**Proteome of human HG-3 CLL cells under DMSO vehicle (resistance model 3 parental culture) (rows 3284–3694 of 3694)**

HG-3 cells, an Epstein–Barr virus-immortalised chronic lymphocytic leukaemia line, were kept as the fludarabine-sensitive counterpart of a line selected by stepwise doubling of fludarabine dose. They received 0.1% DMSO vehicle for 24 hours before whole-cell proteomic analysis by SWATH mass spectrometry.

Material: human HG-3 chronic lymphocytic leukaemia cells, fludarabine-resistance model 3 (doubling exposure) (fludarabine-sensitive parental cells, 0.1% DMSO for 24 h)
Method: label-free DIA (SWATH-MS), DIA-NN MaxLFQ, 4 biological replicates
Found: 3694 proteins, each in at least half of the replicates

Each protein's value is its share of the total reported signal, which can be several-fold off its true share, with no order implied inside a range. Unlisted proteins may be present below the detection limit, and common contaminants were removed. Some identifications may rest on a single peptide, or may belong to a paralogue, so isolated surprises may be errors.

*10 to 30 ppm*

| symbol | protein id | name |
| --- | --- | --- |
| ABHD12 | Q8N2K0 | Lysophosphatidylserine lipase ABHD12 |
| AFG2B | Q9BVQ7 | ATPase family gene 2 protein homolog B |
| AFTPH | Q6ULP2 | Aftiphilin |
| AGFG1 | P52594 | Arf-GAP domain and FG repeat-containing protein 1 |
| AHCTF1 | Q8WYP5 | Protein ELYS |
| AHCYL1 | O43865 | S-adenosylhomocysteine hydrolase-like protein 1 |
| AK4 | P27144 | Adenylate kinase 4, mitochondrial |
| AKT1 | P31749 | RAC-alpha serine/threonine-protein kinase |
| ALG1 | Q9BT22 | Chitobiosyldiphosphodolichol beta-mannosyltransferase |
| ALG8 | Q9BVK2 | Dolichyl pyrophosphate Glc1Man9GlcNAc2 alpha-1,3-glucosyltransferase |
| ANKRD28 | O15084 | Serine/threonine-protein phosphatase 6 regulatory ankyrin repeat subunit A |
| ARFGEF1 | Q9Y6D6 | Brefeldin A-inhibited guanine nucleotide-exchange protein 1 |
| ARIH2 | O95376 | E3 ubiquitin-protein ligase ARIH2 |
| ATG4B | Q9Y4P1 | Cysteine protease ATG4B |
| ATP6AP2 | O75787 | Renin receptor |
| ATP6V0A2 | Q9Y487 | V-type proton ATPase 116 kDa subunit a 2 |
| ATPAF1 | Q5TC12 | ATP synthase mitochondrial F1 complex assembly factor 1 |
| BAG1 | Q99933 | BAG family molecular chaperone regulator 1 |
| BAG5 | Q9UL15 | BAG family molecular chaperone regulator 5 |
| BAK1 | Q16611 | Bcl-2 homologous antagonist/killer |
| BIN1 | O00499 | Myc box-dependent-interacting protein 1 |
| BLNK | Q8WV28 | B-cell linker protein |
| BLOC1S3 | Q6QNY0 | Biogenesis of lysosome-related organelles complex 1 subunit 3 |
| BLOC1S4 | Q9NUP1 | Biogenesis of lysosome-related organelles complex 1 subunit 4 |
| BPTF | Q12830 | Nucleosome-remodeling factor subunit BPTF |
| BRAP | Q7Z569 | BRCA1-associated protein |
| BTLA | Q7Z6A9 | B- and T-lymphocyte attenuator |
| C19orf12 | Q9NSK7 | Protein C19orf12 |
| C3orf38 | Q5JPI3 | Uncharacterized protein C3orf38 |
| CALU | O43852 | Calumenin |
| CASP6 | P55212 | Caspase-6 |
| CBR4 | Q8N4T8 | 3-oxoacyl-[acyl-carrier-protein] reductase |
| CCNH | P51946 | Cyclin-H |
| CD81 | P60033 | CD81 antigen |
| CDK7 | P50613 | Cyclin-dependent kinase 7 |
| CETN3 | O15182 | Centrin-3 |
| CFAP298 | P57076 | Cilia- and flagella-associated protein 298 |
| CHMP6 | Q96FZ7 | Charged multivesicular body protein 6 |
| CHURC1 | Q8WUH1 | Protein Churchill |
| CLASP2 | O75122 | CLIP-associating protein 2 |
| CLIP1 | P30622 | CAP-Gly domain-containing linker protein 1 |
| CLPTM1L | Q96KA5 | Lipid scramblase CLPTM1L |
| CMIP | Q8IY22 | C-Maf-inducing protein |
| CNNM3 | Q8NE01 | Metal transporter CNNM3 |
| CNOT4 | O95628 | CCR4-NOT transcription complex subunit 4 |
| COMMD10 | Q9Y6G5 | COMM domain-containing protein 10 |
| COQ5 | Q5HYK3 | 2-methoxy-6-polyprenyl-1,4-benzoquinol methylase, mitochondrial |
| CORO1B | Q9BR76 | Coronin-1B |
| CSTF2T | Q9H0L4 | Cleavage stimulation factor subunit 2 tau variant |
| CUTC | Q9NTM9 | Copper homeostasis protein cutC homolog |
| CWC15 | Q9P013 | Spliceosome-associated protein CWC15 homolog |
| CYB5R1 | Q9UHQ9 | NADH-cytochrome b5 reductase 1 |
| CYBA | P13498 | Cytochrome b-245 light chain |
| DBN1 | Q16643 | Drebrin |
| DCP1A | Q9NPI6 | mRNA-decapping enzyme 1A |
| DDX55 | Q8NHQ9 | ATP-dependent RNA helicase DDX55 |
| DDX59 | Q5T1V6 | Probable ATP-dependent RNA helicase DDX59 |
| DENND11 | A4D1U4 | DENN domain-containing protein 11 |
| DENND4A | Q7Z401 | C-myc promoter-binding protein |
| DERL1 | Q9BUN8 | Derlin-1 |
| DERL2 | Q9GZP9 | Derlin-2 |
| DGCR8 | Q8WYQ5 | Microprocessor complex subunit DGCR8 |
| DGKA | P23743 | Diacylglycerol kinase alpha |
| DLGAP4 | Q9Y2H0 | Disks large-associated protein 4 |
| DOK1 | Q99704 | Docking protein 1 |
| DPH2 | Q9BQC3 | 2-(3-amino-3-carboxypropyl)histidine synthase subunit 2 |
| EDEM1 | Q92611 | ER degradation-enhancing alpha-mannosidase-like protein 1 |
| EEF2K | O00418 | Eukaryotic elongation factor 2 kinase |
| EHMT1 | Q9H9B1 | Histone-lysine N-methyltransferase EHMT1 |
| ERBIN | Q96RT1 | Erbin |
| ERGIC2 | Q96RQ1 | Endoplasmic reticulum-Golgi intermediate compartment protein 2 |
| EXOC6 | Q8TAG9 | Exocyst complex component 6 |
| EZH2 | Q15910 | Histone-lysine N-methyltransferase EZH2 |
| FAM111B | Q6SJ93 | Serine protease FAM111B |
| FAM91A1 | Q658Y4 | Protein FAM91A1 |
| FANCI | Q9NVI1 | Fanconi anemia group I protein |
| FASTKD1 | Q53R41 | FAST kinase domain-containing protein 1, mitochondrial |
| FBXW11 | Q9UKB1 | F-box/WD repeat-containing protein 11 |
| FNBP4 | Q8N3X1 | Formin-binding protein 4 |
| FXR2 | P51116 | RNA-binding protein FXR2 |
| GAPVD1 | Q14C86 | GTPase-activating protein and VPS9 domain-containing protein 1 |
| GNL2 | Q13823 | Nucleolar GTP-binding protein 2 |
| GPR183 | P32249 | G-protein coupled receptor 183 |
| GRK6 | P43250 | G protein-coupled receptor kinase 6 |
| GTF3C2 | Q8WUA4 | General transcription factor 3C polypeptide 2 |
| GTPBP6 | O43824 | Putative GTP-binding protein 6 |
| GUK1 | Q16774 | Guanylate kinase |
| HAUS1 | Q96CS2 | HAUS augmin-like complex subunit 1 |
| HDHD3 | Q9BSH5 | Haloacid dehalogenase-like hydrolase domain-containing protein 3 |
| HEATR3 | Q7Z4Q2 | HEAT repeat-containing protein 3 |
| HECTD1 | Q9ULT8 | E3 ubiquitin-protein ligase HECTD1 |
| HEXIM1 | O94992 | Protein HEXIM1 |
| HLTF | Q14527 | Helicase-like transcription factor |
| HMCES | Q96FZ2 | Abasic site processing protein HMCES |
| HMG20A | Q9NP66 | High mobility group protein 20A |
| ICAM2 | P13598 | Intercellular adhesion molecule 2 |
| IKBKB | O14920 | Inhibitor of nuclear factor kappa-B kinase subunit beta |
| IL18R1 | Q13478 | Interleukin-18 receptor 1 |
| INTS4 | Q96HW7 | Integrator complex subunit 4 |
| INTS9 | Q9NV88 | Integrator complex subunit 9 |
| IPO11 | Q9UI26 | Importin-11 |
| IRF8 | Q02556 | Interferon regulatory factor 8 |
| ITPR3 | Q14573 | Inositol 1,4,5-trisphosphate-gated calcium channel ITPR3 |
| KDM1B | Q8NB78 | Lysine-specific histone demethylase 2 |
| KIDINS220 | Q9ULH0 | Kinase D-interacting substrate of 220 kDa |
| KIF21A | Q7Z4S6 | Kinesin-like protein KIF21A |
| KIF3A | Q9Y496 | Kinesin-like protein KIF3A |
| KIFBP | Q96EK5 | KIF-binding protein |
| L3MBTL2 | Q969R5 | Lethal(3)malignant brain tumor-like protein 2 |
| LACTB2 | Q53H82 | Endoribonuclease LACTB2 |
| LPCAT3 | Q6P1A2 | Lysophospholipid acyltransferase 5 |
| LYRM7 | Q5U5X0 | Complex III assembly factor LYRM7 |
| MAPK8 | P45983 | Mitogen-activated protein kinase 8 |
| MAPKAPK2 | P49137 | MAP kinase-activated protein kinase 2 |
| MARF1 | Q9Y4F3 | Meiosis regulator and mRNA stability factor 1 |
| MARS2 | Q96GW9 | Methionine--tRNA ligase, mitochondrial |
| MAVS | Q7Z434 | Mitochondrial antiviral-signaling protein |
| MCRS1 | Q96EZ8 | Microspherule protein 1 |
| MED19 | A0JLT2 | Mediator of RNA polymerase II transcription subunit 19 |
| MED30 | Q96HR3 | Mediator of RNA polymerase II transcription subunit 30 |
| MED4 | Q9NPJ6 | Mediator of RNA polymerase II transcription subunit 4 |
| MGST2 | Q99735 | Microsomal glutathione S-transferase 2 |
| MIER1 | Q8N108 | Mesoderm induction early response protein 1 |
| MLST8 | Q9BVC4 | Target of rapamycin complex subunit LST8 |
| MMAB | Q96EY8 | Corrinoid adenosyltransferase MMAB |
| MPC2 | O95563 | Mitochondrial pyruvate carrier 2 |
| MPZL1 | O95297 | Myelin protein zero-like protein 1 |
| MRPL1 | Q9BYD6 | Large ribosomal subunit protein uL1m |
| MRPL41 | Q8IXM3 | Large ribosomal subunit protein mL41 |
| MRPS30 | Q9NP92 | Large ribosomal subunit protein mL65 |
| MRPS31 | Q92665 | Small ribosomal subunit protein mS31 |
| MTCH2 | Q9Y6C9 | Mitochondrial carrier homolog 2 |
| MTMR6 | Q9Y217 | Phosphatidylinositol-3,5-bisphosphate 3-phosphatase MTMR6 |
| NCOA6 | Q14686 | Nuclear receptor coactivator 6 |
| NDC1 | Q9BTX1 | Nucleoporin NDC1 |
| NDUFA12 | Q9UI09 | NADH dehydrogenase [ubiquinone] 1 alpha subcomplex subunit 12 |
| NDUFA3 | O95167 | NADH dehydrogenase [ubiquinone] 1 alpha subcomplex subunit 3 |
| NFATC2IP | Q8NCF5 | NFATC2-interacting protein |
| NFRKB | Q6P4R8 | Nuclear factor related to kappa-B-binding protein |
| NFYB | P25208 | Nuclear transcription factor Y subunit beta |
| NISCH | Q9Y2I1 | Nischarin |
| NKTR | P30414 | NK-tumor recognition protein |
| NOL9 | Q5SY16 | Polynucleotide 5'-hydroxyl-kinase NOL9 |
| NT5C | Q8TCD5 | 5'(3')-deoxyribonucleotidase, cytosolic type |
| NT5C2 | P49902 | Cytosolic purine 5'-nucleotidase |
| NUBPL | Q8TB37 | Iron-sulfur cluster transfer protein NUBPL |
| OGFOD1 | Q8N543 | Prolyl 3-hydroxylase OGFOD1 |
| OSBPL11 | Q9BXB4 | Oxysterol-binding protein-related protein 11 |
| OTUD4 | Q01804 | OTU domain-containing protein 4 |
| OXSM | Q9NWU1 | 3-oxoacyl-[acyl-carrier-protein] synthase, mitochondrial |
| PARG | Q86W56 | Poly(ADP-ribose) glycohydrolase |
| PARP10 | Q53GL7 | Protein mono-ADP-ribosyltransferase PARP10 |
| PDE4DIP | Q5VU43 | Myomegalin |
| PDE6D | O43924 | Retinal rod rhodopsin-sensitive cGMP 3',5'-cyclic phosphodiesterase subunit delta |
| PHC3 | Q8NDX5 | Polyhomeotic-like protein 3 |
| PHYKPL | Q8IUZ5 | 5-phosphohydroxy-L-lysine phospho-lyase |
| PIAS1 | O75925 | E3 SUMO-protein ligase PIAS1 |
| PIAS4 | Q8N2W9 | E3 SUMO-protein ligase PIAS4 |
| PIK3R2 | O00459 | Phosphatidylinositol 3-kinase regulatory subunit beta |
| PITPNA | Q00169 | Phosphatidylinositol transfer protein alpha isoform |
| PITPNM1 | O00562 | Membrane-associated phosphatidylinositol transfer protein 1 |
| PLCL2 | Q9UPR0 | Inactive phospholipase C-like protein 2 |
| PLEKHF1 | Q96S99 | Pleckstrin homology domain-containing family F member 1 |
| PLGRKT | Q9HBL7 | Plasminogen receptor (KT) |
| POLE3 | Q9NRF9 | DNA polymerase epsilon subunit 3 |
| PPCDC | Q96CD2 | Phosphopantothenoylcysteine decarboxylase |
| PPIP5K2 | O43314 | Inositol hexakisphosphate and diphosphoinositol-pentakisphosphate kinase 2 |
| PRAG1 | Q86YV5 | Inactive tyrosine-protein kinase PRAG1 |
| PREX1 | Q8TCU6 | Phosphatidylinositol 3,4,5-trisphosphate-dependent Rac exchanger 1 protein |
| PRKACB | P22694 | cAMP-dependent protein kinase catalytic subunit beta |
| PRR12 | Q9ULL5 | Proline-rich protein 12 |
| PTRHD1 | Q6GMV3 | Putative peptidyl-tRNA hydrolase PTRHD1 |
| PYCARD | Q9ULZ3 | Apoptosis-associated speck-like protein containing a CARD |
| RAD54L2 | Q9Y4B4 | Helicase ARIP4 |
| RBMXL1 | Q96E39 | RNA binding motif protein, X-linked-like-1 |
| RDH13 | Q8NBN7 | Retinol dehydrogenase 13 |
| RETREG3 | Q86VR2 | Reticulophagy regulator 3 |
| RETSAT | Q6NUM9 | All-trans-retinol 13,14-reductase |
| RFFL | Q8WZ73 | E3 ubiquitin-protein ligase rififylin |
| RIC1 | Q4ADV7 | Guanine nucleotide exchange factor subunit RIC1 |
| RIOX2 | Q8IUF8 | Ribosomal oxygenase 2 |
| RIPK1 | Q13546 | Receptor-interacting serine/threonine-protein kinase 1 |
| RPAP1 | Q9BWH6 | RNA polymerase II-associated protein 1 |
| RPP40 | O75818 | Ribonuclease P protein subunit p40 |
| RXRB | P28702 | Retinoic acid receptor RXR-beta |
| SAP130 | Q9H0E3 | Histone deacetylase complex subunit SAP130 |
| SAR1A | Q9NR31 | Small COPII coat GTPase SAR1A |
| SBF1 | O95248 | Myotubularin-related protein 5 |
| SCO2 | O43819 | Protein SCO2 homolog, mitochondrial |
| SDCBP | O00560 | Syntenin-1 |
| SEC11A | P67812 | Signal peptidase complex catalytic subunit SEC11A |
| SEC62 | Q99442 | Translocation protein SEC62 |
| SELENOS | Q9BQE4 | Selenoprotein S |
| SIRT3 | Q9NTG7 | NAD-dependent protein deacetylase sirtuin-3, mitochondrial |
| SLC25A19 | Q9HC21 | Mitochondrial thiamine pyrophosphate carrier |
| SLC25A40 | Q8TBP6 | Mitochondrial glutathione transporter SLC25A40 |
| SLC44A1 | Q8WWI5 | Choline transporter-like protein 1 |
| SMARCAL1 | Q9NZC9 | SWI/SNF-related matrix-associated actin-dependent regulator of chromatin subfamily A-like protein 1 |
| SMC6 | Q96SB8 | Structural maintenance of chromosomes protein 6 |
| SNAPIN | O95295 | SNARE-associated protein Snapin |
| SNF8 | Q96H20 | Vacuolar-sorting protein SNF8 |
| SNUPN | O95149 | Snurportin-1 |
| SPAST | Q9UBP0 | Spastin |
| SPATS2L | Q9NUQ6 | SPATS2-like protein |
| STK11IP | Q8N1F8 | Serine/threonine-protein kinase 11-interacting protein |
| STK17B | O94768 | Serine/threonine-protein kinase 17B |
| SYAP1 | Q96A49 | Synapse-associated protein 1 |
| TBC1D10A | Q9BXI6 | TBC1 domain family member 10A |
| TBCC | Q15814 | Tubulin-specific chaperone C |
| THOC5 | Q13769 | THO complex subunit 5 |
| THOC7 | Q6I9Y2 | THO complex subunit 7 |
| TLE3 | Q04726 | Transducin-like enhancer protein 3 |
| TMEM177 | Q53S58 | Transmembrane protein 177 |
| TMF1 | P82094 | TATA element modulatory factor |
| TONSL | Q96HA7 | Tonsoku-like protein |
| TRAPPC1 | Q9Y5R8 | Trafficking protein particle complex subunit 1 |
| TRAPPC2L | Q9UL33 | Trafficking protein particle complex subunit 2-like protein |
| TRIM3 | O75382 | Tripartite motif-containing protein 3 |
| TRMT5 | Q32P41 | tRNA (guanine(37)-N(1))-methyltransferase |
| TSN | Q15631 | Translin |
| TTC5 | Q8N0Z6 | Tetratricopeptide repeat protein 5 |
| TTC9C | Q8N5M4 | Tetratricopeptide repeat protein 9C |
| TTI1 | O43156 | TELO2-interacting protein 1 homolog |
| TTI2 | Q6NXR4 | TELO2-interacting protein 2 |
| TWSG1 | Q9GZX9 | Twisted gastrulation protein homolog 1 |
| TXLNG | Q9NUQ3 | Gamma-taxilin |
| TXNRD2 | Q9NNW7 | Thioredoxin reductase 2, mitochondrial |
| UBFD1 | O14562 | Ubiquitin domain-containing protein UBFD1 |
| UBQLN4 | Q9NRR5 | Ubiquilin-4 |
| UBR1 | Q8IWV7 | E3 ubiquitin-protein ligase UBR1 |
| UQCRFS1 | P47985 | Cytochrome b-c1 complex subunit Rieske, mitochondrial |
| UTP25 | Q68CQ4 | U3 small nucleolar RNA-associated protein 25 homolog |
| VAC14 | Q08AM6 | Protein VAC14 homolog |
| VPS36 | Q86VN1 | Vacuolar protein-sorting-associated protein 36 |
| WBP2 | Q969T9 | WW domain-binding protein 2 |
| WDR48 | Q8TAF3 | WD repeat-containing protein 48 |
| YJU2 | Q9BW85 | Splicing factor YJU2 |
| YY1 | P25490 | Transcriptional repressor protein YY1 |
| ZBED1 | O96006 | E3 SUMO-protein ligase ZBED1 |
| ZC3H18 | Q86VM9 | Zinc finger CCCH domain-containing protein 18 |
| ZDHHC5 | Q9C0B5 | Palmitoyltransferase ZDHHC5 |
| ZMYM1 | Q5SVZ6 | Zinc finger MYM-type protein 1 |
| ZMYM4 | Q5VZL5 | Zinc finger MYM-type protein 4 |
| ZNF592 | Q92610 | Zinc finger protein 592 |

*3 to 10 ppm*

| gene | protein id | description |
| --- | --- | --- |
| ACP2 | P11117 | Lysosomal acid phosphatase |
| AGAP3 | Q96P47 | Arf-GAP with GTPase, ANK repeat and PH domain-containing protein 3 |
| AGTPBP1 | Q9UPW5 | Cytosolic carboxypeptidase 1 |
| AKT1S1 | Q96B36 | Proline-rich AKT1 substrate 1 |
| ANKLE2 | Q86XL3 | Ankyrin repeat and LEM domain-containing protein 2 |
| AP4S1 | Q9Y587 | AP-4 complex subunit sigma-1 |
| APAF1 | O14727 | Apoptotic protease-activating factor 1 |
| ARL6IP4 | Q66PJ3 | ADP-ribosylation factor-like protein 6-interacting protein 4 |
| ASF1A | Q9Y294 | Histone chaperone ASF1A |
| BCS1L | Q9Y276 | Mitochondrial chaperone BCS1 |
| BIN2 | Q9UBW5 | Bridging integrator 2 |
| BTG1 | P62324 | Protein BTG1 |
| CCDC88C | Q9P219 | Protein Daple |
| CCDC93 | Q567U6 | Coiled-coil domain-containing protein 93 |
| CD22 | P20273 | B-cell receptor CD22 |
| CDK13 | Q14004 | Cyclin-dependent kinase 13 |
| CDK6 | Q00534 | Cyclin-dependent kinase 6 |
| CDK9 | P50750 | Cyclin-dependent kinase 9 |
| CENPC | Q03188 | Centromere protein C |
| CENPV | Q7Z7K6 | Centromere protein V |
| CHKB | Q9Y259 | Choline/ethanolamine kinase |
| CIB1 | Q99828 | Calcium and integrin-binding protein 1 |
| CLK3 | P49761 | Dual specificity protein kinase CLK3 |
| CMTR1 | Q8N1G2 | Cap-specific mRNA (nucleoside-2'-O-)-methyltransferase 1 |
| COG2 | Q14746 | Conserved oligomeric Golgi complex subunit 2 |
| COG8 | Q96MW5 | Conserved oligomeric Golgi complex subunit 8 |
| CYB5R2 | Q6BCY4 | NADH-cytochrome b5 reductase 2 |
| DAAM1 | Q9Y4D1 | Disheveled-associated activator of morphogenesis 1 |
| DCAF8 | Q5TAQ9 | DDB1- and CUL4-associated factor 8 |
| DDX10 | Q13206 | Probable ATP-dependent RNA helicase DDX10 |
| DDX52 | Q9Y2R4 | Probable ATP-dependent RNA helicase DDX52 |
| DENND4C | Q5VZ89 | DENN domain-containing protein 4C |
| DENR | O43583 | Density-regulated protein |
| DHRS7B | Q6IAN0 | Dehydrogenase/reductase SDR family member 7B |
| DOK3 | Q7L591 | Docking protein 3 |
| EARS2 | Q5JPH6 | Nondiscriminating glutamyl-tRNA synthetase EARS2, mitochondrial |
| EFR3A | Q14156 | Protein EFR3 homolog A |
| ELF2 | Q15723 | ETS-related transcription factor Elf-2 |
| EYA3 | Q99504 | Protein phosphatase EYA3 |
| FADD | Q13158 | FAS-associated death domain protein |
| FAM111A | Q96PZ2 | Serine protease FAM111A |
| GATC | O43716 | Glutamyl-tRNA(Gln) amidotransferase subunit C, mitochondrial |
| GBP4 | Q96PP9 | Guanylate-binding protein 4 |
| GGPS1 | O95749 | Geranylgeranyl pyrophosphate synthase |
| GSTZ1 | O43708 | Maleylacetoacetate isomerase |
| GUF1 | Q8N442 | Translation factor GUF1, mitochondrial |
| H1-2 | P16403 | Histone H1.2 |
| HDAC3 | O15379 | Histone deacetylase 3 |
| HDHD2 | Q9H0R4 | Haloacid dehalogenase-like hydrolase domain-containing protein 2 |
| HELZ | P42694 | Probable helicase with zinc finger domain |
| HPS6 | Q86YV9 | BLOC-2 complex member HPS6 |
| HSDL1 | Q3SXM5 | Inactive hydroxysteroid dehydrogenase-like protein 1 |
| INTS3 | Q68E01 | Integrator complex subunit 3 |
| IRF9 | Q00978 | Interferon regulatory factor 9 |
| KAT5 | Q92993 | Histone acetyltransferase KAT5 |
| KDM5A | P29375 | Lysine-specific demethylase 5A |
| KIAA2013 | Q8IYS2 | Uncharacterized protein KIAA2013 |
| KIF13B | Q9NQT8 | Kinesin-like protein KIF13B |
| KRAS | P01116 | GTPase KRas |
| LRCH4 | O75427 | Leucine-rich repeat and calponin homology domain-containing protein 4 |
| LSM1 | O15116 | U6 snRNA-associated Sm-like protein LSm1 |
| MAEA | Q7L5Y9 | E3 ubiquitin-protein transferase MAEA |
| MAP3K7 | O43318 | Mitogen-activated protein kinase kinase kinase 7 |
| MAPK1IP1L | Q8NDC0 | MAPK-interacting and spindle-stabilizing protein-like |
| MCL1 | Q07820 | Induced myeloid leukemia cell differentiation protein Mcl-1 |
| MED16 | Q9Y2X0 | Mediator of RNA polymerase II transcription subunit 16 |
| MED28 | Q9H204 | Mediator of RNA polymerase II transcription subunit 28 |
| MED6 | O75586 | Mediator of RNA polymerase II transcription subunit 6 |
| MGST3 | O14880 | Glutathione S-transferase 3, mitochondrial |
| MICALL1 | Q8N3F8 | MICAL-like protein 1 |
| MKLN1 | Q9UL63 | Muskelin |
| MMTAG2 | Q9BU76 | Multiple myeloma tumor-associated protein 2 |
| MON1B | Q7L1V2 | Vacuolar fusion protein MON1 homolog B |
| MORF4L1 | Q9UBU8 | Mortality factor 4-like protein 1 |
| MOSPD2 | Q8NHP6 | Motile sperm domain-containing protein 2 |
| MRPL28 | Q13084 | Large ribosomal subunit protein bL28m |
| MSMO1 | Q15800 | Methylsterol monooxygenase 1 |
| MTMR12 | Q9C0I1 | Myotubularin-related protein 12 |
| NAXD | Q8IW45 | ATP-dependent (S)-NAD(P)H-hydrate dehydratase |
| NCK2 | O43639 | Cytoplasmic protein NCK2 |
| NCOR2 | Q9Y618 | Nuclear receptor corepressor 2 |
| NDUFA7 | O95182 | NADH dehydrogenase [ubiquinone] 1 alpha subcomplex subunit 7 |
| NEDD1 | Q8NHV4 | Protein NEDD1 |
| NFKBIE | O00221 | NF-kappa-B inhibitor epsilon |
| NSL1 | Q96IY1 | Kinetochore-associated protein NSL1 homolog |
| NSMCE4A | Q9NXX6 | Non-structural maintenance of chromosomes element 4 homolog A |
| NTMT1 | Q9BV86 | N-terminal Xaa-Pro-Lys N-methyltransferase 1 |
| PGGHG | Q32M88 | Protein-glucosylgalactosylhydroxylysine glucosidase |
| PHKA2 | P46019 | Phosphorylase b kinase regulatory subunit alpha, liver isoform |
| PIAS2 | O75928 | E3 SUMO-protein ligase PIAS2 |
| PIK3C2A | O00443 | Phosphatidylinositol 4-phosphate 3-kinase C2 domain-containing subunit alpha |
| PIN4 | Q9Y237 | Peptidyl-prolyl cis-trans isomerase NIMA-interacting 4 |
| PLEKHO1 | Q53GL0 | Pleckstrin homology domain-containing family O member 1 |
| PLS1 | Q14651 | Plastin-1 |
| PMS2 | P54278 | Mismatch repair endonuclease PMS2 |
| POLA2 | Q14181 | DNA polymerase alpha subunit B |
| PRDM10 | Q9NQV6 | PR domain zinc finger protein 10 |
| PRORP | O15091 | Mitochondrial ribonuclease P catalytic subunit |
| PRXL2B | Q8TBF2 | Prostamide/prostaglandin F synthase |
| PTMS | P20962 | Parathymosin |
| PTPN9 | P43378 | Tyrosine-protein phosphatase non-receptor type 9 |
| QNG1 | Q5T6V5 | Queuosine 5'-phosphate N-glycosylase/hydrolase |
| RALGAPB | Q86X10 | Ral GTPase-activating protein subunit beta |
| RAP1A | P62834 | Ras-related protein Rap-1A |
| RAP2A | P10114 | Ras-related protein Rap-2a |
| RIOK2 | Q9BVS4 | Serine/threonine-protein kinase RIO2 |
| RSF1 | Q96T23 | Remodeling and spacing factor 1 |
| SCYL3 | Q8IZE3 | Protein-associating with the carboxyl-terminal domain of ezrin |
| SELENOO | Q9BVL4 | Protein adenylyltransferase SelO, mitochondrial |
| SLC15A4 | Q8N697 | Solute carrier family 15 member 4 |
| SLC16A1 | P53985 | Monocarboxylate transporter 1 |
| SLC23A2 | Q9UGH3 | Solute carrier family 23 member 2 |
| SLC29A1 | Q99808 | Equilibrative nucleoside transporter 1 |
| SLC44A2 | Q8IWA5 | Choline transporter-like protein 2 |
| SNTB1 | Q13884 | Beta-1-syntrophin |
| SPCS2 | Q15005 | Signal peptidase complex subunit 2 |
| SPR | P35270 | Sepiapterin reductase |
| SS18 | Q15532 | Protein SSXT |
| STARD10 | Q9Y365 | START domain-containing protein 10 |
| STX16 | O14662 | Syntaxin-16 |
| TBC1D1 | Q86TI0 | TBC1 domain family member 1 |
| TBC1D22B | Q9NU19 | TBC1 domain family member 22B |
| TBC1D9B | Q66K14 | TBC1 domain family member 9B |
| TPM3 | P06753 | Tropomyosin alpha-3 chain |
| TPP1 | O14773 | Tripeptidyl-peptidase 1 |
| TSC2 | P49815 | Tuberin |
| UBXN2A | P68543 | UBX domain-containing protein 2A |
| USF2 | Q15853 | Upstream stimulatory factor 2 |
| USP19 | O94966 | Ubiquitin carboxyl-terminal hydrolase 19 |
| VPS13A | Q96RL7 | Intermembrane lipid transfer protein VPS13A |
| VPS45 | Q9NRW7 | Vacuolar protein sorting-associated protein 45 |
| WDR55 | Q9H6Y2 | WD repeat-containing protein 55 |
| XPO6 | Q96QU8 | Exportin-6 |
| ZFYVE1 | Q9HBF4 | Zinc finger FYVE domain-containing protein 1 |
| ZNF217 | O75362 | Zinc finger protein 217 |
| ZNF511 | Q8NB15 | Zinc finger protein 511 |
| ZNF687 | Q8N1G0 | Zinc finger protein 687 |

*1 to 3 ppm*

| symbol | accession | name |
| --- | --- | --- |
| ARHGAP10 | A1A4S6 | Rho GTPase-activating protein 10 |
| BORCS5 | Q969J3 | BLOC-1-related complex subunit 5 |
| DNAJB2 | P25686 | DnaJ homolog subfamily B member 2 |
| EIF1 | P41567 | Eukaryotic translation initiation factor 1 |
| FAM114A2 | Q9NRY5 | Protein FAM114A2 |
| FBXO46 | Q6PJ61 | F-box only protein 46 |
| INPP5F | Q9Y2H2 | Phosphatidylinositide phosphatase SAC2 |
| MICOS13 | Q5XKP0 | MICOS complex subunit MIC13 |
| MRPS26 | Q9BYN8 | Small ribosomal subunit protein mS26 |
| NSMAF | Q92636 | Protein FAN |
| NUMB | P49757 | Protein numb homolog |
| PASK | Q96RG2 | PAS domain-containing serine/threonine-protein kinase |
| PHPT1 | Q9NRX4 | 14 kDa phosphohistidine phosphatase |
| PLCB3 | Q01970 | 1-phosphatidylinositol 4,5-bisphosphate phosphodiesterase beta-3 |
| PTCD1 | O75127 | Pentatricopeptide repeat-containing protein 1, mitochondrial |
| RAF1 | P04049 | RAF proto-oncogene serine/threonine-protein kinase |
| RASA3 | Q14644 | Ras GTPase-activating protein 3 |
| RFC1 | P35251 | Replication factor C subunit 1 |
| RNF31 | Q96EP0 | E3 ubiquitin-protein ligase RNF31 |
| SCAF8 | Q9UPN6 | SR-related and CTD-associated factor 8 |
| SLFN5 | Q08AF3 | Schlafen family member 5 |
| TBL2 | Q9Y4P3 | Transducin beta-like protein 2 |
| TRPT1 | Q86TN4 | tRNA 2'-phosphotransferase 1 |

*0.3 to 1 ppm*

| symbol | accession | protein |
| --- | --- | --- |
| AFDN | P55196 | Afadin |
| EXOSC3 | Q9NQT5 | Exosome complex component RRP40 |
| GANC | Q8TET4 | Neutral alpha-glucosidase C |
| MRPL47 | Q9HD33 | Large ribosomal subunit protein uL29m |
| NCKIPSD | Q9NZQ3 | NCK-interacting protein with SH3 domain |
| POGLUT3 | Q7Z4H8 | Protein O-glucosyltransferase 3 |
| SRPK2 | P78362 | SRSF protein kinase 2 |